== Drosophila melanogaster LD47671p (Dmel\CG9536) ==

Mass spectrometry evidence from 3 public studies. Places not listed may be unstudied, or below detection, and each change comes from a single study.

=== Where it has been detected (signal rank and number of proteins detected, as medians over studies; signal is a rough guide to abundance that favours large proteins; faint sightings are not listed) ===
- testis — no. 3800 of 5700 (1 study)

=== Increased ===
- P. entomophila infection (16 h) vs uninfected — dissected guts of adult male Drosophila melanogaster — 2.2× (n=5)

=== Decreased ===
- POLγ exonuclease-deficient mtDNA mutator vs tamas wild-type control — whole third instar Drosophila melanogaster larvae — 1.5× (n=4)